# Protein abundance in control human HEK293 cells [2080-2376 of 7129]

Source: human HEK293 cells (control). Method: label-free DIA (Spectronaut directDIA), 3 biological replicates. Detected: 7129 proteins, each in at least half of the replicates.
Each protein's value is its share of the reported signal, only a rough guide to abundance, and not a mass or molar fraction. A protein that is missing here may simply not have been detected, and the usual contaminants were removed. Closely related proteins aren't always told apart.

Testis-expressed protein 10 (TEX10) [Q9NXF1]: 64 ppm; Selenoprotein F (SELENOF) [O60613]: 63 ppm; Iron-sulfur cluster assembly factor IBA57, mitochondrial (IBA57) [Q5T440]: 63 ppm; Apoptosis-stimulating of p53 protein 2 (TP53BP2) [Q13625]: 63 ppm; Oxaloacetate tautomerase FAHD2A, mitochondrial (FAHD2A) [Q96GK7]: 63 ppm; Mitochondrial fission process protein 1 (MTFP1) [Q9UDX5]: 63 ppm; Small integral membrane protein 20 (SMIM20) [Q8N5G0]: 63 ppm; ATP-dependent DNA/RNA helicase DHX36 (DHX36) [Q9H2U1]: 63 ppm; Gamma-glutamylcyclotransferase (GGCT) [O75223]: 63 ppm; Dual specificity protein phosphatase 3 (DUSP3) [P51452]: 63 ppm; Serine/threonine-protein kinase N1 (PKN1) [Q16512]: 63 ppm; Gamma-enolase (ENO2) [P09104]: 63 ppm; Ankyrin repeat and KH domain-containing protein 1 (ANKHD1) [Q8IWZ3]: 63 ppm.
Ras suppressor protein 1 (RSU1) [Q15404]: 63 ppm; ATP-dependent RNA helicase DHX33 (DHX33) [Q9H6R0]: 63 ppm; Carbamoyl-phosphate synthase [ammonia], mitochondrial (CPS1) [P31327]: 63 ppm; Nibrin (NBN) [O60934]: 62 ppm; Coronin-7 (CORO7) [P57737]: 62 ppm; NADP-dependent malic enzyme (ME1) [P48163]: 62 ppm; Protein YIPF2 (YIPF2) [Q9BWQ6]: 62 ppm; Leucine--tRNA ligase, mitochondrial (LARS2) [Q15031]: 62 ppm; Transmembrane 9 superfamily member 2 (TM9SF2) [Q99805]: 62 ppm; AMP deaminase 2 (AMPD2) [Q01433]: 62 ppm; Protein diaphanous homolog 1 (DIAPH1) [O60610]: 62 ppm; Serine palmitoyltransferase 2 (SPTLC2) [O15270]: 62 ppm; Ras-related protein Rab-35 (RAB35) [Q15286]: 62 ppm.
Xaa-Pro aminopeptidase 3 (XPNPEP3) [Q9NQH7]: 62 ppm; FUN14 domain-containing protein 2 (FUNDC2) [Q9BWH2]: 62 ppm; Coiled-coil domain-containing protein 86 (CCDC86) [Q9H6F5]: 62 ppm; Ribosome-recycling factor, mitochondrial (MRRF) [Q96E11]: 62 ppm; Nuclear pore complex protein Nup85 (NUP85) [Q9BW27]: 62 ppm; Electrogenic aspartate/glutamate antiporter SLC25A12, mitochondrial (SLC25A12) [O75746]: 62 ppm; Ras-related protein Rab-2A (RAB2A) [P61019]: 62 ppm; Nucleolar protein 14 (NOP14) [P78316]: 62 ppm; Sorbitol dehydrogenase (SORD) [Q00796]: 62 ppm; Ubiquitin carboxyl-terminal hydrolase 10 (USP10) [Q14694]: 62 ppm; BRCA2 and CDKN1A-interacting protein (BCCIP) [Q9P287]: 62 ppm; Translation machinery-associated protein 7B (TMA7B/TMA7) [A0A024R1R8]: 62 ppm; Kinesin-like protein KIF11 (KIF11) [P52732]: 61 ppm.
U3 small nucleolar RNA-associated protein 4 homolog (UTP4) [Q969X6]: 61 ppm; Oxysterol-binding protein-related protein 8 (OSBPL8) [Q9BZF1]: 61 ppm; Coiled-coil domain-containing protein 134 (CCDC134) [Q9H6E4]: 61 ppm; Endophilin-B1 (SH3GLB1) [Q9Y371]: 61 ppm; UPF0488 protein C8orf33 (C8orf33) [Q9H7E9]: 61 ppm; DDB1- and CUL4-associated factor 7 (DCAF7) [P61962]: 61 ppm; Ubiquitin carboxyl-terminal hydrolase 11 (USP11) [P51784]: 61 ppm; E3 ubiquitin-protein ligase Midline-1 (MID1) [O15344]: 61 ppm; Protein MAL2 (MAL2) [Q969L2]: 61 ppm; WD repeat-containing protein 46 (WDR46) [O15213]: 61 ppm; ATPase WRNIP1 (WRNIP1) [Q96S55]: 61 ppm; Guanylate kinase (GUK1) [Q16774]: 61 ppm; Clustered mitochondria protein homolog (CLUH) [O75153]: 61 ppm.
Nucleoporin NUP188 (NUP188) [Q5SRE5]: 61 ppm; Cell cycle control protein 50A (TMEM30A) [Q9NV96]: 61 ppm; ER membrane protein complex subunit 8 (EMC8) [O43402]: 61 ppm; Regulation of nuclear pre-mRNA domain-containing protein 2 (RPRD2) [Q5VT52]: 61 ppm; Epidermal growth factor receptor substrate 15 (EPS15) [P42566]: 61 ppm; Large ribosomal subunit protein uL3m (MRPL3) [P09001]: 61 ppm; Guanine nucleotide-binding protein-like 1 (GNL1) [P36915]: 61 ppm; MOB-like protein phocein (MOB4) [Q9Y3A3]: 60 ppm; Thioredoxin reductase 1, cytoplasmic (TXNRD1) [Q16881]: 60 ppm; Protein LSM12 (LSM12) [Q3MHD2]: 60 ppm; CD81 antigen (CD81) [P60033]: 60 ppm; Exosome complex component RRP4 (EXOSC2) [Q13868]: 60 ppm; ATP-dependent RNA helicase DDX19A (DDX19A) [Q9NUU7]: 60 ppm.
Serum response factor-binding protein 1 (SRFBP1) [Q8NEF9]: 60 ppm; Large subunit GTPase 1 homolog (LSG1) [Q9H089]: 60 ppm; Vesicle-associated membrane protein 7 (VAMP7) [P51809]: 60 ppm; Adenosine 5'-monophosphoramidase HINT2 (HINT2) [Q9BX68]: 60 ppm; Extended synaptotagmin-2 (ESYT2) [A0FGR8]: 60 ppm; 5-hydroxymethyl-dUMP N-hydrolase (DNPH1) [O43598]: 60 ppm; CCR4-NOT transcription complex subunit 3 (CNOT3) [O75175]: 60 ppm; Survival of motor neuron-related-splicing factor 30 (SMNDC1) [O75940]: 60 ppm; Pre-mRNA-processing factor 17 (CDC40) [O60508]: 60 ppm; Developmentally-regulated GTP-binding protein 2 (DRG2) [P55039]: 60 ppm; 2-hydroxyacyl-CoA lyase 2 (ILVBL) [A1L0T0]: 60 ppm; Kinesin light chain 2 (KLC2) [Q9H0B6]: 60 ppm; Trophoblast glycoprotein (TPBG) [Q13641]: 60 ppm.
Ethylmalonyl-CoA decarboxylase (ECHDC1) [Q9NTX5]: 60 ppm; Dynein axonemal assembly factor 5 (DNAAF5) [Q86Y56]: 60 ppm; Transmembrane protein 205 (TMEM205) [Q6UW68]: 59 ppm; Calcium uniporter protein, mitochondrial (MCU) [Q8NE86]: 59 ppm; AP-2 complex subunit alpha-2 (AP2A2) [O94973]: 59 ppm; Tubulin-specific chaperone D (TBCD) [Q9BTW9]: 59 ppm; Uracil-DNA glycosylase (UNG) [P13051]: 59 ppm; NF-kappa-B-activating protein (NKAP) [Q8N5F7]: 59 ppm; 26S proteasome non-ATPase regulatory subunit 9 (PSMD9) [O00233]: 59 ppm; ATP synthase mitochondrial F1 complex assembly factor 1 (ATPAF1) [Q5TC12]: 59 ppm; Rho-related GTP-binding protein RhoB (RHOB) [P62745]: 59 ppm; NADPH-dependent 3-demethoxyubiquinone 3-hydroxylase, mitochondrial (COQ7) [Q99807]: 59 ppm; 14 kDa phosphohistidine phosphatase (PHPT1) [Q9NRX4]: 59 ppm.
Atlastin-2 (ATL2) [Q8NHH9]: 59 ppm; Zinc finger MYM-type protein 2 (ZMYM2) [Q9UBW7]: 59 ppm; Gem-associated protein 5 (GEMIN5) [Q8TEQ6]: 59 ppm; Serine/threonine-protein phosphatase PP1-beta catalytic subunit (PPP1CB) [P62140]: 59 ppm; Alpha-taxilin (TXLNA) [P40222]: 59 ppm; Acidic leucine-rich nuclear phosphoprotein 32 family member E (ANP32E) [Q9BTT0]: 59 ppm; Testis-expressed protein 264 (TEX264) [Q9Y6I9]: 59 ppm; General transcription factor 3C polypeptide 4 (GTF3C4) [Q9UKN8]: 59 ppm; Cytochrome c oxidase subunit 1 (MT-CO1) [P00395]: 59 ppm; Nidogen-1 (NID1) [P14543]: 59 ppm; Metal transporter CNNM3 (CNNM3) [Q8NE01]: 59 ppm; S-methyl-5'-thioadenosine phosphorylase (MTAP) [Q13126]: 58 ppm; Mitochondrial potassium channel (CCDC51) [Q96ER9]: 58 ppm.
Coiled-coil and C2 domain-containing protein 1A (CC2D1A) [Q6P1N0]: 58 ppm; Nitric oxide synthase-interacting protein (NOSIP) [Q9Y314]: 58 ppm; G2 and S phase-expressed protein 1 (GTSE1) [Q9NYZ3]: 58 ppm; CD109 antigen (CD109) [Q6YHK3]: 58 ppm; Dystroglycan 1 (DAG1) [Q14118]: 58 ppm; COP9 signalosome complex subunit 5 (COPS5) [Q92905]: 58 ppm; Centrosomal protein of 170 kDa (CEP170) [Q5SW79]: 58 ppm; Uridine 5'-monophosphate synthase (UMPS) [P11172]: 58 ppm; Lactadherin (MFGE8) [Q08431]: 58 ppm; Hydroxysteroid dehydrogenase-like protein 2 (HSDL2) [Q6YN16]: 58 ppm; Probable ribosome biogenesis protein RLP24 (RSL24D1) [Q9UHA3]: 58 ppm; Endoplasmic reticulum-Golgi intermediate compartment protein 3 (ERGIC3) [Q9Y282]: 58 ppm; 55 kDa erythrocyte membrane protein (MPP1) [Q00013]: 58 ppm.
m-AAA protease-interacting protein 1, mitochondrial (MAIP1) [Q8WWC4]: 58 ppm; Distal membrane-arm assembly complex protein 1 (DMAC1) [Q96GE9]: 58 ppm; Gephyrin (GPHN) [Q9NQX3]: 58 ppm; Large ribosomal subunit protein uL16m (MRPL16) [Q9NX20]: 58 ppm; Calcium-regulated heat-stable protein 1 (CARHSP1) [Q9Y2V2]: 58 ppm; Vacuolar protein sorting-associated protein 45 (VPS45) [Q9NRW7]: 58 ppm; Eukaryotic translation initiation factor 2A (EIF2A) [Q9BY44]: 58 ppm; Membrane-bound acylglycerophosphatidylinositol O-acyltransferase MBOAT7 (MBOAT7) [Q96N66]: 58 ppm; PHD finger protein 14 (PHF14) [O94880]: 58 ppm; Integrator complex subunit 13 (INTS13) [Q9NVM9]: 58 ppm; Long-chain fatty acid transport protein 4 (SLC27A4) [Q6P1M0]: 58 ppm; Probable RNA-binding protein 19 (RBM19) [Q9Y4C8]: 58 ppm; Lethal(2) giant larvae protein homolog 1 (LLGL1) [Q15334]: 57 ppm.
Nucleolar protein 6 (NOL6) [Q9H6R4]: 57 ppm; Perilipin-2 (PLIN2) [Q99541]: 57 ppm; Transmembrane protein 201 (TMEM201) [Q5SNT2]: 57 ppm; Protein O-glucosyltransferase 2 (POGLUT2) [Q6UW63]: 57 ppm; UTP--glucose-1-phosphate uridylyltransferase (UGP2) [Q16851]: 57 ppm; Guanine nucleotide-binding protein G(I)/G(S)/G(O) subunit gamma-5 (GNG5) [P63218]: 57 ppm; Erbin (ERBIN) [Q96RT1]: 57 ppm; NADH-ubiquinone oxidoreductase chain 2 (MT-ND2) [P03891]: 57 ppm; Protein canopy homolog 3 (CNPY3) [Q9BT09]: 57 ppm; Beta-actin-like protein 2 (ACTBL2) [Q562R1]: 57 ppm; Nucleolar pre-ribosomal-associated protein 1 (URB1) [O60287]: 57 ppm; Metastasis-associated protein MTA3 (MTA3) [Q9BTC8]: 57 ppm; NEDD8-activating enzyme E1 catalytic subunit (UBA3) [Q8TBC4]: 57 ppm.
DNA polymerase alpha catalytic subunit (POLA1) [P09884]: 57 ppm; Tropomodulin-2 (TMOD2) [Q9NZR1]: 57 ppm; Kinetochore protein Spc24 (SPC24) [Q8NBT2]: 57 ppm; Cullin-1 (CUL1) [Q13616]: 57 ppm; WD repeat-containing protein 75 (WDR75) [Q8IWA0]: 57 ppm; Serpin B6 (SERPINB6) [P35237]: 57 ppm; Bcl-2-like protein 13 (BCL2L13) [Q9BXK5]: 57 ppm; Caldesmon (CALD1) [Q05682]: 57 ppm; Probable cytosolic iron-sulfur protein assembly protein CIAO1 (CIAO1) [O76071]: 57 ppm; Eukaryotic translation initiation factor 4 gamma 3 (EIF4G3) [O43432]: 57 ppm; Golgi-resident adenosine 3',5'-bisphosphate 3'-phosphatase (BPNT2) [Q9NX62]: 57 ppm; FMR1-interacting protein NUFIP2 (NUFIP2) [Q7Z417]: 57 ppm; Dihydropyrimidinase-related protein 3 (DPYSL3) [Q14195]: 57 ppm.
Signal recognition particle receptor subunit alpha (SRPRA) [P08240]: 57 ppm; SNARE-associated protein Snapin (SNAPIN) [O95295]: 57 ppm; Activator of basal transcription 1 (ABT1) [Q9ULW3]: 57 ppm; La-related protein 7 (LARP7) [Q4G0J3]: 57 ppm; Beta-catenin-like protein 1 (CTNNBL1) [Q8WYA6]: 57 ppm; Triple QxxK/R motif-containing protein (TRIQK) [Q629K1]: 57 ppm; PDZ domain-containing protein GIPC1 (GIPC1) [O14908]: 57 ppm; NAD kinase 2, mitochondrial (NADK2) [Q4G0N4]: 57 ppm; Histone deacetylase complex subunit SAP130 (SAP130) [Q9H0E3]: 56 ppm; Thioredoxin-related transmembrane protein 2 (TMX2) [Q9Y320]: 56 ppm; Exportin-T (XPOT) [O43592]: 56 ppm; Mortality factor 4-like protein 2 (MORF4L2) [Q15014]: 56 ppm; Mitochondrial intermembrane space import and assembly protein 40 (CHCHD4) [Q8N4Q1]: 56 ppm.
Protein phosphatase methylesterase 1 (PPME1) [Q9Y570]: 56 ppm; Sodium bicarbonate cotransporter 3 (SLC4A7) [Q9Y6M7]: 56 ppm; Translation initiation factor eIF2B subunit epsilon (EIF2B5) [Q13144]: 56 ppm; TOX high mobility group box family member 4 (TOX4) [O94842]: 56 ppm; DnaJ homolog subfamily C member 11 (DNAJC11) [Q9NVH1]: 56 ppm; Cysteine desulfurase (NFS1) [Q9Y697]: 56 ppm; Heme-binding protein 2 (HEBP2) [Q9Y5Z4]: 56 ppm; Sphingomyelin phosphodiesterase 4 (SMPD4) [Q9NXE4]: 56 ppm; Signal recognition particle subunit SRP72 (SRP72) [O76094]: 56 ppm; Protein PRRC1 (PRRC1) [Q96M27]: 56 ppm; V-type proton ATPase subunit F (ATP6V1F) [Q16864]: 56 ppm; von Willebrand factor A domain-containing protein 8 (VWA8) [A3KMH1]: 56 ppm; Golgi SNAP receptor complex member 1 (GOSR1) [O95249]: 56 ppm.
Intraflagellar transport protein 27 homolog (IFT27) [Q9BW83]: 56 ppm; Abl interactor 2 (ABI2) [Q9NYB9]: 56 ppm; NIF3-like protein 1 (NIF3L1) [Q9GZT8]: 56 ppm; Lymphokine-activated killer T-cell-originated protein kinase (PBK) [Q96KB5]: 56 ppm; WW domain-binding protein 2 (WBP2) [Q969T9]: 56 ppm; Ankyrin repeat and LEM domain-containing protein 2 (ANKLE2) [Q86XL3]: 56 ppm; Alpha-2-macroglobulin receptor-associated protein (LRPAP1) [P30533]: 56 ppm; Serine/threonine-protein kinase N2 (PKN2) [Q16513]: 56 ppm; Unhealthy ribosome biogenesis protein 2 homolog (URB2) [Q14146]: 56 ppm; Phosphatidylinositol 4-kinase alpha (PI4KA) [P42356]: 55 ppm; Phosphoribosyl pyrophosphate synthase-associated protein 2 (PRPSAP2) [O60256]: 55 ppm; Protein LLP homolog (LLPH) [Q9BRT6]: 55 ppm; Ankyrin-2 (ANK2) [Q01484]: 55 ppm.
Muscleblind-like protein 2 (MBNL2) [Q5VZF2]: 55 ppm; Sulfotransferase 1A1 (SULT1A1) [P50225]: 55 ppm; Ubiquitin domain-containing protein 1 (UBTD1) [Q9HAC8]: 55 ppm; Annexin A3 (ANXA3) [P12429]: 55 ppm; Melanoma-associated antigen D2 (MAGED2) [Q9UNF1]: 55 ppm; Propionyl-CoA carboxylase beta chain, mitochondrial (PCCB) [P05166]: 55 ppm; Protein FMC1 homolog (FMC1) [Q96HJ9]: 55 ppm; Peptidyl-prolyl cis-trans isomerase FKBP9 (FKBP9) [O95302]: 55 ppm; Proton-coupled zinc antiporter SLC30A1 (SLC30A1) [Q9Y6M5]: 55 ppm; Ectonucleotide pyrophosphatase/phosphodiesterase family member 1 (ENPP1) [P22413]: 55 ppm; Thyroid transcription factor 1-associated protein 26 (CCDC59) [Q9P031]: 55 ppm; PDZ and LIM domain protein 5 (PDLIM5) [Q96HC4]: 55 ppm; Methionine aminopeptidase 2 (METAP2) [P50579]: 55 ppm.
Cyclin-Y (CCNY) [Q8ND76]: 55 ppm; Nucleoside diphosphate kinase 3 (NME3) [Q13232]: 55 ppm; Retinol dehydrogenase 11 (RDH11) [Q8TC12]: 55 ppm; Holocytochrome c-type synthase (HCCS) [P53701]: 55 ppm; Lipase maturation factor 2 (LMF2) [Q9BU23]: 55 ppm; EF-hand domain-containing protein D2 (EFHD2) [Q96C19]: 55 ppm; Leucine-rich repeat-containing protein 40 (LRRC40) [Q9H9A6]: 55 ppm; Selenide, water dikinase 1 (SEPHS1) [P49903]: 55 ppm; Actin-related protein 2/3 complex subunit 1A (ARPC1A) [Q92747]: 55 ppm; cAMP-dependent protein kinase catalytic subunit beta (PRKACB) [P22694]: 55 ppm; BAG family molecular chaperone regulator 3 (BAG3) [O95817]: 55 ppm; Gamma-taxilin (TXLNG) [Q9NUQ3]: 55 ppm; Telomeric repeat-binding factor 2-interacting protein 1 (TERF2IP) [Q9NYB0]: 55 ppm.
Peptidyl-prolyl cis-trans isomerase-like 3 (PPIL3) [Q9H2H8]: 54 ppm; Man(5)GlcNAc(2)-PP-dolichol translocation protein RFT1 (RFT1) [Q96AA3]: 54 ppm; Lanosterol synthase (LSS) [P48449]: 54 ppm; CD320 antigen (CD320) [Q9NPF0]: 54 ppm; Cyclin-dependent kinase 4 (CDK4) [P11802]: 54 ppm; Cip1-interacting zinc finger protein (CIZ1) [Q9ULV3]: 54 ppm; Phosphatidate cytidylyltransferase, mitochondrial (TAMM41) [Q96BW9]: 54 ppm; Phosphopentomutase (PGM2) [Q96G03]: 54 ppm; Splicing factor, arginine/serine-rich 19 (SCAF1) [Q9H7N4]: 54 ppm; Guanine nucleotide-binding protein subunit alpha-13 (GNA13) [Q14344]: 54 ppm; Surfeit locus protein 4 (SURF4) [O15260]: 54 ppm; Borealin (CDCA8) [Q53HL2]: 54 ppm; Proteasome activator complex subunit 2 (PSME2) [Q9UL46]: 54 ppm.
NHL repeat-containing protein 2 (NHLRC2) [Q8NBF2]: 54 ppm; Alpha-aminoadipic semialdehyde synthase, mitochondrial (AASS) [Q9UDR5]: 54 ppm; DnaJ homolog subfamily B member 12 (DNAJB12) [Q9NXW2]: 54 ppm; Sterile alpha motif domain-containing protein 1 (SAMD1) [Q6SPF0]: 54 ppm; Large ribosomal subunit protein mL64 (GADD45GIP1) [Q8TAE8]: 54 ppm; Glycerol-3-phosphate phosphatase (PGP) [A6NDG6]: 54 ppm; Integrin alpha-6 (ITGA6) [P23229]: 54 ppm; Nck-associated protein 1 (NCKAP1) [Q9Y2A7]: 54 ppm; Small ribosomal subunit protein mS35 (MRPS35) [P82673]: 54 ppm; Methylthioribose-1-phosphate isomerase (MRI1) [Q9BV20]: 54 ppm; Ubiquilin-1 (UBQLN1) [Q9UMX0]: 54 ppm; La-related protein 4 (LARP4) [Q71RC2]: 54 ppm; Nucleolar complex protein 4 homolog (NOC4L) [Q9BVI4]: 54 ppm.
Copine-3 (CPNE3) [O75131]: 54 ppm; Probable ATP-dependent RNA helicase DDX20 (DDX20) [Q9UHI6]: 54 ppm; Vesicle transport protein GOT1B (GOLT1B) [Q9Y3E0]: 54 ppm; Protein kish-A (TMEM167A) [Q8TBQ9]: 54 ppm; Gamma-secretase subunit PEN-2 (PSENEN) [Q9NZ42]: 54 ppm; E3 SUMO-protein ligase ZNF451 (ZNF451) [Q9Y4E5]: 53 ppm; WD repeat-containing protein 82 (WDR82) [Q6UXN9]: 53 ppm; Mitochondrial import inner membrane translocase subunit Tim10 (TIMM10) [P62072]: 53 ppm; Zinc finger FYVE domain-containing protein 1 (ZFYVE1) [Q9HBF4]: 53 ppm; Utrophin (UTRN) [P46939]: 53 ppm; Acetyl-CoA carboxylase 1 (ACACA) [Q13085]: 53 ppm; Cyclin-dependent kinase inhibitor 2A (CDKN2A) [P42771]: 53 ppm; General transcription factor 3C polypeptide 3 (GTF3C3) [Q9Y5Q9]: 53 ppm.
Lysophosphatidylcholine acyltransferase 2 (LPCAT2) [Q7L5N7]: 53 ppm; Large ribosomal subunit protein bL28m (MRPL28) [Q13084]: 53 ppm; Translation initiation factor eIF2B subunit gamma (EIF2B3) [Q9NR50]: 53 ppm; Oligoribonuclease, mitochondrial (REXO2) [Q9Y3B8]: 53 ppm; Guanine nucleotide-binding protein G(q) subunit alpha (GNAQ) [P50148]: 53 ppm; ER membrane protein complex subunit 3 (EMC3) [Q9P0I2]: 53 ppm; ATP-binding cassette sub-family B member 10, mitochondrial (ABCB10) [Q9NRK6]: 53 ppm; Zinc finger CCCH domain-containing protein 18 (ZC3H18) [Q86VM9]: 53 ppm; Pleckstrin homology domain-containing family F member 1 (PLEKHF1) [Q96S99]: 53 ppm; Splicing factor, suppressor of white-apricot homolog (SFSWAP) [Q12872]: 53 ppm; NFU1 iron-sulfur cluster scaffold homolog, mitochondrial (NFU1) [Q9UMS0]: 53 ppm; E3 ubiquitin-protein ligase RNF185 (RNF185) [Q96GF1]: 53 ppm; Protein arginine methyltransferase NDUFAF7, mitochondrial (NDUFAF7) [Q7L592]: 53 ppm.
RalBP1-associated Eps domain-containing protein 1 (REPS1) [Q96D71]: 53 ppm; Splicing factor 3B subunit 5 (SF3B5) [Q9BWJ5]: 53 ppm; Lysosomal alpha-glucosidase (GAA) [P10253]: 53 ppm; Protein regulator of cytokinesis 1 (PRC1) [O43663]: 53 ppm; Syntaxin-8 (STX8) [Q9UNK0]: 53 ppm; RNA-binding protein 12B (RBM12B) [Q8IXT5]: 53 ppm; DnaJ homolog subfamily C member 10 (DNAJC10) [Q8IXB1]: 53 ppm; Cleavage stimulation factor subunit 1 (CSTF1) [Q05048]: 53 ppm; Matrix metalloproteinase-15 (MMP15) [P51511]: 53 ppm; ADP-ribose glycohydrolase MACROD1 (MACROD1) [Q9BQ69]: 53 ppm; Phosphoenolpyruvate carboxykinase [GTP], mitochondrial (PCK2) [Q16822]: 53 ppm; Carnitine O-palmitoyltransferase 2, mitochondrial (CPT2) [P23786]: 53 ppm; Guanine nucleotide-binding protein G(I)/G(S)/G(O) subunit gamma-10 (GNG10) [P50151]: 53 ppm.
Zinc finger protein 711 (ZNF711) [Q9Y462]: 53 ppm; Proteasome assembly chaperone 1 (PSMG1) [O95456]: 53 ppm; Mitochondrial import inner membrane translocase subunit Tim21 (TIMM21) [Q9BVV7]: 52 ppm; Serine/threonine-protein phosphatase 2A activator (PTPA) [Q15257]: 52 ppm; Small ribosomal subunit protein mS33 (MRPS33) [Q9Y291]: 52 ppm; Tumor susceptibility gene 101 protein (TSG101) [Q99816]: 52 ppm; Syntaxin-binding protein 3 (STXBP3) [O00186]: 52 ppm; Serine/threonine-protein kinase 24 (STK24) [Q9Y6E0]: 52 ppm; Branched-chain alpha-ketoacid dehydrogenase kinase (BCKDK) [O14874]: 52 ppm; Sorting nexin-12 (SNX12) [Q9UMY4]: 52 ppm; All-trans retinoic acid-induced differentiation factor (ATRAID) [Q6UW56]: 52 ppm.